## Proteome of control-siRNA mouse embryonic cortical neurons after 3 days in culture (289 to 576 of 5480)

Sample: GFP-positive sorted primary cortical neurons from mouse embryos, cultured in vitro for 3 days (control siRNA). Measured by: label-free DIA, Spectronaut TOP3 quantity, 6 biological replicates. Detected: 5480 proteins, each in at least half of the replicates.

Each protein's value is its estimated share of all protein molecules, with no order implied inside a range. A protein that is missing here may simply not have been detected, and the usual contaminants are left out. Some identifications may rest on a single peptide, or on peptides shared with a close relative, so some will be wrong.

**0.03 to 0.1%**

| gene | protein id | name |
| --- | --- | --- |
| Aars1 | Q8BGQ7 | Alanine--tRNA ligase, cytoplasmic |
| Acat1 | Q8QZT1 | Acetyl-CoA acetyltransferase, mitochondrial |
| Acly | Q91V92 | ATP-citrate synthase |
| Actr2 | P61161 | Actin-related protein 2 |
| Adh5 | P28474 | Alcohol dehydrogenase class-3 |
| Adrm1 | Q9JKV1 | Proteasomal ubiquitin receptor ADRM1 |
| Ahcy | P50247 | Adenosylhomocysteinase |
| Ak2 | Q9WTP6 | Adenylate kinase 2, mitochondrial |
| Akr1a1 | Q9JII6 | Aldo-keto reductase family 1 member A1 |
| Akr1b1 | P45376 | Aldo-keto reductase family 1 member B1 |
| Aldh18a1 | Q9Z110 | Delta-1-pyrroline-5-carboxylate synthase |
| Anp32a | O35381 | Acidic leucine-rich nuclear phosphoprotein 32 family member A |
| Ap1m1 | P35585 | AP-1 complex subunit mu-1 |
| Ap2m1 | P84091 | AP-2 complex subunit mu |
| Api5 | O35841 | Apoptosis inhibitor 5 |
| Arcn1 | Q5XJY5 | Coatomer subunit delta |
| Arf4 | P61750 | ADP-ribosylation factor 4 |
| Arglu1 | Q3UL36 | Arginine and glutamate-rich protein 1 |
| Arl3 | Q9WUL7 | ADP-ribosylation factor-like protein 3 |
| Arpc1a | Q9R0Q6 | Actin-related protein 2/3 complex subunit 1A |
| Arpc3 | Q9JM76 | Actin-related protein 2/3 complex subunit 3 |
| Arpp19 | P56212 | cAMP-regulated phosphoprotein 19 |
| Asns | Q61024 | Asparagine synthetase [glutamine-hydrolyzing] |
| Atp2a2 | O55143 | Sarcoplasmic/endoplasmic reticulum calcium ATPase 2 |
| Atp5f1c | Q91VR2 | ATP synthase F(1) complex subunit gamma, mitochondrial |
| Atp5f1d | Q9D3D9 | ATP synthase F(1) complex subunit delta, mitochondrial |
| Atp5me | Q06185 | ATP synthase F(0) complex subunit e, mitochondrial |
| Atp5mf | P56135 | ATP synthase F(0) complex subunit f, mitochondrial |
| Atp5mg | Q9CPQ8 | ATP synthase F(0) complex subunit g, mitochondrial |
| Atp5pf | P97450 | ATP synthase peripheral stalk subunit F6, mitochondrial |
| Atp6v1b2 | P62814 | V-type proton ATPase subunit B, brain isoform |
| Atp6v1g1 | Q9CR51 | V-type proton ATPase subunit G 1 |
| Banf1 | O54962 | Barrier-to-autointegration factor |
| Bcat1 | P24288 | Branched-chain-amino-acid aminotransferase, cytosolic |
| Blmh | Q8R016 | Bleomycin hydrolase |
| Bub3 | Q9WVA3 | Mitotic checkpoint protein BUB3 |
| Bzw2 | Q91VK1 | eIF5-mimic protein 1 |
| Cacybp | Q9CXW3 | Calcyclin-binding protein |
| Cand1 | Q6ZQ38 | Cullin-associated NEDD8-dissociated protein 1 |
| Capzb | P47757 | F-actin-capping protein subunit beta |
| Cbx1 | P83917 | Chromobox protein homolog 1 |
| Cbx5 | Q61686 | Chromobox protein homolog 5 |
| Ccdc124 | Q9D8X2 | Coiled-coil domain-containing protein 124 |
| Cct7 | P80313 | T-complex protein 1 subunit eta |
| Cdk16 | Q04735 | Cyclin-dependent kinase 16 |
| Cdv3 | Q4VAA2 | Protein CDV3 |
| Celf2 | Q9Z0H4 | CUGBP Elav-like family member 2 |
| Cep170 | Q6A065 | Centrosomal protein of 170 kDa |
| Chchd2 | Q9D1L0 | Coiled-coil-helix-coiled-coil-helix domain-containing protein 2 |
| Chchd3 | Q9CRB9 | MICOS complex subunit Mic19 |
| Chd4 | Q6PDQ2 | Chromodomain-helicase-DNA-binding protein 4 |
| Chl1 | P70232 | Neural cell adhesion molecule L1-like protein |
| Chmp7 | Q8R1T1 | Charged multivesicular body protein 7 |
| Ckap4 | Q8BMK4 | Cytoskeleton-associated protein 4 |
| Clta | O08585 | Clathrin light chain A |
| Cltc | Q68FD5 | Clathrin heavy chain 1 |
| Cmpk1 | Q9DBP5 | UMP-CMP kinase |
| Col1a2 | Q01149 | Collagen alpha-2(I) chain |
| Cotl1 | Q9CQI6 | Coactosin-like protein |
| Cox5a | P12787 | Cytochrome c oxidase subunit 5A, mitochondrial |
| Cpsf6 | Q6NVF9 | Cleavage and polyadenylation specificity factor subunit 6 |
| Crip2 | Q9DCT8 | Cysteine-rich protein 2 |
| Cript | O70333 | Cysteine-rich PDZ-binding protein |
| Cse1l | Q9ERK4 | Exportin-2 |
| Cttn | Q60598 | Src substrate cortactin |
| Cyb5b | Q9CQX2 | Cytochrome b5 type B |
| Cyb5r3 | Q9DCN2 | NADH-cytochrome b5 reductase 3 |
| Cyc1 | Q9D0M3 | Cytochrome c1, heme protein, mitochondrial |
| Dars1 | Q922B2 | Aspartate--tRNA ligase, cytoplasmic |
| Dazap1 | Q9JII5 | DAZ-associated protein 1 |
| Dbnl | Q62418 | Drebrin-like protein |
| Dclk1 | Q9JLM8 | Serine/threonine-protein kinase DCLK1 |
| Dcps | Q9DAR7 | m7GpppX diphosphatase |
| Ddah2 | Q99LD8 | Putative hydrolase DDAH2 |
| Ddb1 | Q3U1J4 | DNA damage-binding protein 1 |
| Ddx1 | Q91VR5 | ATP-dependent RNA helicase DDX1 |
| Ddx3x | Q62167 | ATP-dependent RNA helicase DDX3X |
| Ddx6 | P54823 | Probable ATP-dependent RNA helicase DDX6 |
| Dhx15 | O35286 | ATP-dependent RNA helicase DHX15 |
| Dlat | Q8BMF4 | Dihydrolipoyllysine-residue acetyltransferase component of pyruvate dehydrogenase complex, mitochondrial |
| Dld | O08749 | Dihydrolipoyl dehydrogenase, mitochondrial |
| Dmd | P11531 | Dystrophin |
| Dync1h1 | Q9JHU4 | Cytoplasmic dynein 1 heavy chain 1 |
| Dync1i2 | O88487 | Cytoplasmic dynein 1 intermediate chain 2 |
| Dync1li2 | Q6PDL0 | Cytoplasmic dynein 1 light intermediate chain 2 |
| Eftud2 | O08810 | 116 kDa U5 small nuclear ribonucleoprotein component |
| Eif2s2 | Q99L45 | Eukaryotic translation initiation factor 2 subunit 2 |
| Eif3b | Q8JZQ9 | Eukaryotic translation initiation factor 3 subunit B |
| Eif3c | Q8R1B4 | Eukaryotic translation initiation factor 3 subunit C |
| Eif3d | O70194 | Eukaryotic translation initiation factor 3 subunit D |
| Eif3g | Q9Z1D1 | Eukaryotic translation initiation factor 3 subunit G |
| Eif3h | Q91WK2 | Eukaryotic translation initiation factor 3 subunit H |
| Eif3l | Q8QZY1 | Eukaryotic translation initiation factor 3 subunit L |
| Eif4a3 | Q91VC3 | Eukaryotic initiation factor 4A-III |
| Eif4b | Q8BGD9 | Eukaryotic translation initiation factor 4B |
| Elavl2 | Q60899 | ELAV-like protein 2 |
| Elavl3 | Q60900 | ELAV-like protein 3 |
| Elob | P62869 | Elongin-B |
| Emd | O08579 | Emerin |
| Eprs1 | Q8CGC7 | Bifunctional glutamate/proline--tRNA ligase |
| Ermp1 | Q3UVK0 | Endoplasmic reticulum metallopeptidase 1 |
| Erp29 | P57759 | Endoplasmic reticulum resident protein 29 |
| Ezr | P26040 | Ezrin |
| Fasn | P19096 | Fatty acid synthase |
| Fdps | Q920E5 | Farnesyl pyrophosphate synthase |
| Flna | Q8BTM8 | Filamin-A |
| Ftl1 | P29391 | Ferritin light chain 1 |
| Ganab | Q8BHN3 | Neutral alpha-glucosidase AB |
| Gap43 | P06837 | Neuromodulin |
| Glrx3 | Q9CQM9 | Glutaredoxin-3 |
| Glyr1 | Q922P9 | Cytokine-like nuclear factor N-PAC |
| Gng2 | P63213 | Guanine nucleotide-binding protein G(I)/G(S)/G(O) subunit gamma-2 |
| Grb2 | Q60631 | Growth factor receptor-bound protein 2 |
| Hadha | Q8BMS1 | Trifunctional enzyme subunit alpha, mitochondrial |
| Hadhb | Q99JY0 | Trifunctional enzyme subunit beta, mitochondrial |
| Hdgfl2 | Q3UMU9 | Hepatoma-derived growth factor-related protein 2 |
| Hdgfl3 | Q9JMG7 | Hepatoma-derived growth factor-related protein 3 |
| Hmga1 | P17095 | High mobility group protein HMG-I/HMG-Y |
| Hnrnpul2 | Q00PI9 | Heterogeneous nuclear ribonucleoprotein U-like protein 2 |
| Hp1bp3 | Q3TEA8 | Heterochromatin protein 1-binding protein 3 |
| Iars1 | Q8BU30 | Isoleucine--tRNA ligase, cytoplasmic |
| Idh2 | P54071 | Isocitrate dehydrogenase [NADP], mitochondrial |
| Idh3a | Q9D6R2 | Isocitrate dehydrogenase [NAD] subunit alpha, mitochondrial |
| Ilf2 | Q9CXY6 | Interleukin enhancer-binding factor 2 |
| Ilf3 | Q9Z1X4 | Interleukin enhancer-binding factor 3 |
| Immt | Q8CAQ8 | MICOS complex subunit Mic60 |
| Impa1 | O55023 | Inositol monophosphatase 1 |
| Khdrbs3 | Q9R226 | KH domain-containing, RNA-binding, signal transduction-associated protein 3 |
| Kif5c | P28738 | Kinesin heavy chain isoform 5C |
| Kpnb1 | P70168 | Importin subunit beta-1 |
| Lamp2 | P17047 | Lysosome-associated membrane glycoprotein 2 |
| Lars1 | Q8BMJ2 | Leucine--tRNA ligase, cytoplasmic |
| Lasp1 | Q61792 | LIM and SH3 domain protein 1 |
| Ldhb | P16125 | L-lactate dehydrogenase B chain |
| Lrrc59 | Q922Q8 | Leucine-rich repeat-containing protein 59 |
| Lsm3 | P62311 | U6 snRNA-associated Sm-like protein LSm3 |
| Lsm8 | Q6ZWM4 | U6 snRNA-associated Sm-like protein LSm8 |
| Macroh2a2 | Q8CCK0 | Core histone macro-H2A.2 |
| Magee1 | Q6PCZ4 | Melanoma-associated antigen E1 |
| Mapre1 | Q61166 | Microtubule-associated protein RP/EB family member 1 |
| Mcm3 | P25206 | DNA replication licensing factor MCM3 |
| Mrpl12 | Q9DB15 | Large ribosomal subunit protein bL12m |
| Mrps33 | Q9D2R8 | Small ribosomal subunit protein mS33 |
| Msn | P26041 | Moesin |
| Mtcl3 | Q6NZL0 | Microtubule cross-linking factor 3 |
| Mtpn | P62774 | Myotrophin |
| Mybbp1a | Q7TPV4 | Myb-binding protein 1A |
| Myh10 | Q61879 | Myosin-10 |
| Myl6 | Q60605 | Myosin light polypeptide 6 |
| Nap1l1 | P28656 | Nucleosome assembly protein 1-like 1 |
| Nap1l4 | Q78ZA7 | Nucleosome assembly protein 1-like 4 |
| Nbea | Q9EPN1 | Neurobeachin |
| Ncam1 | P13595 | Neural cell adhesion molecule 1 |
| Ndufa13 | Q9ERS2 | NADH dehydrogenase [ubiquinone] 1 alpha subcomplex subunit 13 |
| Ndufa4 | Q62425 | Cytochrome c oxidase subunit NDUFA4 |
| Nedd8 | P29595 | Ubiquitin-like protein NEDD8 |
| Nfib | P97863 | Nuclear factor 1 B-type |
| Nop2 | Q922K7 | 28S rRNA (cytosine-C(5))-methyltransferase |
| Npc2 | Q9Z0J0 | NPC intracellular cholesterol transporter 2 |
| Nucb1 | Q02819 | Nucleobindin-1 |
| Nucks1 | Q80XU3 | Nuclear ubiquitous casein and cyclin-dependent kinase substrate 1 |
| Nutf2 | P61971 | Nuclear transport factor 2 |
| Oat | P29758 | Ornithine aminotransferase, mitochondrial |
| Otub1 | Q7TQI3 | Ubiquitin thioesterase OTUB1 |
| Oxct1 | Q9D0K2 | Succinyl-CoA:3-ketoacid coenzyme A transferase 1, mitochondrial |
| Pafah1b1 | P63005 | Platelet-activating factor acetylhydrolase IB subunit beta |
| Pafah1b2 | Q61206 | Platelet-activating factor acetylhydrolase IB subunit alpha2 |
| Paics | Q9DCL9 | Bifunctional phosphoribosylaminoimidazole carboxylase/phosphoribosylaminoimidazole succinocarboxamide synthetase |
| Pak2 | Q8CIN4 | Serine/threonine-protein kinase PAK 2 |
| Pcna | P17918 | Proliferating cell nuclear antigen |
| Pcnp | Q6P8I4 | PEST proteolytic signal-containing nuclear protein |
| Pcnt | P48725 | Pericentrin |
| Pdap1 | Q3UHX2 | 28 kDa heat- and acid-stable phosphoprotein |
| Pdcd5 | P56812 | Programmed cell death protein 5 |
| Pdia4 | P08003 | Protein disulfide-isomerase A4 |
| Pea15 | Q62048 | Astrocytic phosphoprotein PEA-15 |
| Pepd | Q11136 | Xaa-Pro dipeptidase |
| Pgam1 | Q9DBJ1 | Phosphoglycerate mutase 1 |
| Pgd | Q9DCD0 | 6-phosphogluconate dehydrogenase, decarboxylating |
| Pgrmc1 | O55022 | Membrane-associated progesterone receptor component 1 |
| Phb1 | P67778 | Prohibitin 1 |
| Phb2 | O35129 | Prohibitin-2 |
| Pikfyve | Q9Z1T6 | 1-phosphatidylinositol 3-phosphate 5-kinase |
| Pin1 | Q9QUR7 | Peptidyl-prolyl cis-trans isomerase NIMA-interacting 1 |
| Ppa1 | Q9D819 | Inorganic pyrophosphatase |
| Ppid | Q9CR16 | Peptidyl-prolyl cis-trans isomerase D |
| Ppp1ca | P62137 | Serine/threonine-protein phosphatase PP1-alpha catalytic subunit |
| Ppp1r14b | Q62084 | Protein phosphatase 1 regulatory subunit 14B |
| Ppp2r1a | Q76MZ3 | Serine/threonine-protein phosphatase 2A 65 kDa regulatory subunit A alpha isoform |
| Prdx3 | P20108 | Thioredoxin-dependent peroxide reductase, mitochondrial |
| Prdx5 | P99029 | Peroxiredoxin-5, mitochondrial |
| Prpf8 | Q99PV0 | Pre-mRNA-processing-splicing factor 8 |
| Psap | Q61207 | Prosaposin |
| Psat1 | Q99K85 | Phosphoserine aminotransferase |
| Psma2 | P49722 | Proteasome subunit alpha type-2 |
| Psma5 | Q9Z2U1 | Proteasome subunit alpha type-5 |
| Psmb1 | O09061 | Proteasome subunit beta type-1 |
| Psmb7 | P70195 | Proteasome subunit beta type-7 |
| Psmc1 | P62192 | 26S proteasome regulatory subunit 4 |
| Psmc2 | P46471 | 26S proteasome regulatory subunit 7 |
| Psmc3 | O88685 | 26S proteasome regulatory subunit 6A |
| Psmc4 | P54775 | 26S proteasome regulatory subunit 6B |
| Psmd11 | Q8BG32 | 26S proteasome non-ATPase regulatory subunit 11 |
| Psmd3 | P14685 | 26S proteasome non-ATPase regulatory subunit 3 |
| Psmd4 | O35226 | 26S proteasome non-ATPase regulatory subunit 4 |
| Pspc1 | Q8R326 | Paraspeckle component 1 |
| Ptbp2 | Q91Z31 | Polypyrimidine tract-binding protein 2 |
| Puf60 | Q3UEB3 | Poly(U)-binding-splicing factor PUF60 |
| Rab1a | P62821 | Ras-related protein Rab-1A |
| Rad23b | P54728 | UV excision repair protein RAD23 homolog B |
| Raly | Q64012 | RNA-binding protein Raly |
| Rbbp4 | Q60972 | Histone-binding protein RBBP4 |
| Rbmx | Q9WV02 | RNA-binding motif protein, X chromosome |
| Rbmxl1 | Q91VM5 | RNA binding motif protein, X-linked-like-1 |
| Rnmt | Q9D0L8 | mRNA cap guanine-N(7) methyltransferase |
| Rpl10 | Q6ZWV3 | Large ribosomal subunit protein uL16 |
| Rpl10a | P53026 | Large ribosomal subunit protein uL1 |
| Rpl18 | P35980 | Large ribosomal subunit protein eL18 |
| Rpl27a | P14115 | Large ribosomal subunit protein uL15 |
| Rpl28 | P41105 | Large ribosomal subunit protein eL28 |
| Rpl31 | P62900 | Large ribosomal subunit protein eL31 |
| Rpl35 | Q6ZWV7 | Large ribosomal subunit protein uL29 |
| Rpl35a | O55142 | Large ribosomal subunit protein eL33 |
| Rpl38 | Q9JJI8 | Large ribosomal subunit protein eL38 |
| Rpl5 | P47962 | Large ribosomal subunit protein uL18 |
| Rpl9 | P51410 | Large ribosomal subunit protein uL6 |
| Rpn1 | Q91YQ5 | Dolichyl-diphosphooligosaccharide--protein glycosyltransferase subunit 1 |
| Rps15 | P62843 | Small ribosomal subunit protein uS19 |
| Rps20 | P60867 | Small ribosomal subunit protein uS10 |
| Rps21 | Q9CQR2 | Small ribosomal subunit protein eS21 |
| Rps23 | P62267 | Small ribosomal subunit protein uS12 |
| Rps26 | P62855 | Small ribosomal subunit protein eS26 |
| Rps7 | P62082 | Small ribosomal subunit protein eS7 |
| Rufy3 | Q9D394 | Protein RUFY3 |
| Ruvbl2 | Q9WTM5 | RuvB-like 2 |
| S100a11 | P50543 | Protein S100-A11 |
| Safb | D3YXK2 | Scaffold attachment factor B1 |
| Sap18 | O55128 | Histone deacetylase complex subunit SAP18 |
| Sars1 | P26638 | Serine--tRNA ligase, cytoplasmic |
| Sdha | Q8K2B3 | Succinate dehydrogenase [ubiquinone] flavoprotein subunit, mitochondrial |
| Sdhb | Q9CQA3 | Succinate dehydrogenase [ubiquinone] iron-sulfur subunit, mitochondrial |
| Septin11 | Q8C1B7 | Septin-11 |
| Sf3a1 | Q8K4Z5 | Splicing factor 3A subunit 1 |
| Sf3b1 | Q99NB9 | Splicing factor 3B subunit 1 |
| Sgta | Q8BJU0 | Small glutamine-rich tetratricopeptide repeat-containing protein alpha |
| Sh3bgrl3 | Q91VW3 | SH3 domain-binding glutamic acid-rich-like protein 3 |
| Sh3glb2 | Q8R3V5 | Endophilin-B2 |
| Skp1 | Q9WTX5 | S-phase kinase-associated protein 1 |
| Slc3a2 | P10852 | Amino acid transporter heavy chain SLC3A2 |
| Smarca5 | Q91ZW3 | SWI/SNF-related matrix-associated actin-dependent regulator of chromatin subfamily A member 5 |
| Smc1a | Q9CU62 | Structural maintenance of chromosomes protein 1A |
| Snrnp70 | Q62376 | U1 small nuclear ribonucleoprotein 70 kDa |
| Snrpd3 | P62320 | Small nuclear ribonucleoprotein Sm D3 |
| Snu13 | Q9D0T1 | NHP2-like protein 1 |
| Srm | Q64674 | Spermidine synthase |
| Srrm2 | Q8BTI8 | Serine/arginine repetitive matrix protein 2 |
| Srrt | Q99MR6 | Serrate RNA effector molecule homolog |
| Srsf4 | Q8VE97 | Serine/arginine-rich splicing factor 4 |
| Ssb | P32067 | Lupus La protein homolog |
| St13 | Q99L47 | Hsc70-interacting protein |
| Strn4 | P58404 | Striatin-4 |
| Stx7 | O70439 | Syntaxin-7 |
| Sub1 | P11031 | Activated RNA polymerase II transcriptional coactivator p15 |
| Supt16h | Q920B9 | FACT complex subunit SPT16 |
| Tagln3 | Q9R1Q8 | Transgelin-3 |
| Tbca | P48428 | Tubulin-specific chaperone A |
| Tecr | Q9CY27 | Very-long-chain enoyl-CoA reductase |
| Tpm3 | P21107 | Tropomyosin alpha-3 chain |
| Tufm | Q8BFR5 | Elongation factor Tu, mitochondrial |
| Txndc12 | Q9CQU0 | Thioredoxin domain-containing protein 12 |
| Txnrd1 | Q9JMH6 | Thioredoxin reductase 1, cytoplasmic |
| U2af1 | Q9D883 | Splicing factor U2AF 35 kDa subunit |
| U2af2 | P26369 | Splicing factor U2AF 65 kDa subunit |
| Ube2h | P62257 | Ubiquitin-conjugating enzyme E2 H |
| Ube2n | P61089 | Ubiquitin-conjugating enzyme E2 N |
| Ubfd1 | Q78JW9 | Ubiquitin domain-containing protein UBFD1 |
| Uqcrc1 | Q9CZ13 | Cytochrome b-c1 complex subunit 1, mitochondrial |
| Uqcrc2 | Q9DB77 | Cytochrome b-c1 complex subunit 2, mitochondrial |
| Uqcrfs1 | Q9CR68 | Cytochrome b-c1 complex subunit Rieske, mitochondrial |
| Usp5 | P56399 | Ubiquitin carboxyl-terminal hydrolase 5 |
| Vapa | Q9WV55 | Vesicle-associated membrane protein-associated protein A |
| Vdac2 | Q60930 | Non-selective voltage-gated ion channel VDAC2 |
| Wdr1 | O88342 | WD repeat-containing protein 1 |
| Wdr70 | Q3TWF6 | WD repeat-containing protein 70 |
| Ywhah | P68510 | 14-3-3 protein eta |
| Zc2hc1a | Q8BJH1 | Zinc finger C2HC domain-containing protein 1A |
| Zhx2 | Q8C0C0 | Zinc fingers and homeoboxes protein 2 |
| Znf428 | Q8C1M2 | Zinc finger protein 428 |